Pripl4 (Uncharacterized protein, isoform C) in Drosophila melanogaster

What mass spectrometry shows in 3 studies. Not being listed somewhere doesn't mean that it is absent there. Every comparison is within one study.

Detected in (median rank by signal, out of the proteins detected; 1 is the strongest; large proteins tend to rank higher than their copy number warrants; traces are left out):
- testis: #3400 of 5700 (1 study)

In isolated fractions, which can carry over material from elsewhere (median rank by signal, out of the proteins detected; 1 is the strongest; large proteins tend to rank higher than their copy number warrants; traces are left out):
- brain, mitochondria: #410 of 2000 (1 study)

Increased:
- dissected guts of adult male Drosophila melanogaster | P. entomophila infection (16 h) vs uninfected | 1.6× (n=5)
- dissected guts of adult female Drosophila melanogaster | P. entomophila infection (16 h) vs uninfected | 2.1× (n=5)